Title: Proteins co-purifying with endogenously tagged ADNP in mouse embryonic stem cells

ADNP is a transcription factor that, together with the chromatin remodeler CHD4 and HP1 proteins, forms the ChAHP complex, which represses SINE retrotransposons and also binds H3K9me3-marked heterochromatin. Mouse embryonic stem cells expressing endogenous ADNP fused to an FKBP-3xFLAG-Avi tag, with the paralog Adnp2 intact, were used for streptavidin affinity purification after BirA-mediated biotinylation of the Avi tag. Parental untagged cells served as the negative control.

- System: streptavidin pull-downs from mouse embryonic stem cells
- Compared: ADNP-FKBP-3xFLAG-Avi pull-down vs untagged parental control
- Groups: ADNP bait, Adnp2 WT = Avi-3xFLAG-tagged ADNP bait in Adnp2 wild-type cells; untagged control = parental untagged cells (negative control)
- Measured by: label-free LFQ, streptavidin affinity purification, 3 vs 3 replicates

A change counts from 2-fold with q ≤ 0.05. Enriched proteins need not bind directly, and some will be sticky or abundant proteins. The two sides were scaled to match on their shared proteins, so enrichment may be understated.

Of 263 proteins tested, 22 were enriched.

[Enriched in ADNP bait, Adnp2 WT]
- Cbx3, Chromobox protein homolog 3 — 13×, 3/3 agree, q=0.001
- Hist2h2aa1/H2ac20, Histone H2A type 2-A — 10×, 3/3 agree, q=0.01
- Supt16h, FACT complex subunit SPT16 — 7.3×, 3/3 agree, q=0.004
- Top1, DNA topoisomerase 1 — 4.2×, 3/3 agree, q=0.04
- Macroh2a1, Core histone macro-H2A.1 — 3.5×, 3/3 agree, q=0.002
- H2ax, Histone H2AX — 3.3×, 3/3 agree, q=0.001
- Top2a, DNA topoisomerase 2-alpha — 3×, 2/2 agree, q=0.01
- H4c1, Histone H4 — 3×, 3/3 agree, q=0.001
- Ssrp1, FACT complex subunit SSRP1 — 2.8×, 3/3 agree, q=0.02
- H3c2, Histone H3.2 — 2.7×, 3/3 agree, q=0.001
- H2az1/H2az2, Histone H2A.Z — 2.7×, 3/3 agree, q=0.002
- Ncl, Nucleolin — 2.6×, 3/3 agree, q=0.0007
- Hist1h2bp/H2bc3/H2bc7/…, Histone H2B type 1-P — 2.5×, 3/3 agree, q=0.001
- H3-3a/H3-5, Histone H3.3 — 2.3×, 3/3 agree, q=0.01
- H1-5, Histone H1.5 — 2.1×, 3/3 agree, q=0.009
- Hnrnpu, Heterogeneous nuclear ribonucleoprotein U — 2.1×, 3/3 agree, q=0.01
- Rplp1, Large ribosomal subunit protein P1 — 2.1×, 3/3 agree, q=0.004
- Rps10, Small ribosomal subunit protein eS10 — 2×, 3/3 agree, q=0.005
- Serbp1, SERPINE1 mRNA-binding protein 1 — 2×, 3/3 agree, q=0.02

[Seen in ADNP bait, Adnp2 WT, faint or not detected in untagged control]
- Adnp, Activity-dependent neuroprotector homeobox protein — 3/3 replicates
- Chd4, Chromodomain-helicase-DNA-binding protein 4 — 3/3 replicates
- Atrx, Transcriptional regulator ATRX — 3/3 replicates

ADNP and CHD4 were detected only in the tagged pull-downs, and HP1γ (CBX3) was enriched about 13.5-fold, matching the known ChAHP composition with its preference for HP1γ. ATRX, topoisomerases 1 and 2α, both FACT subunits and many histones including macroH2A.1 indicate co-purification of chromatin-associated factors.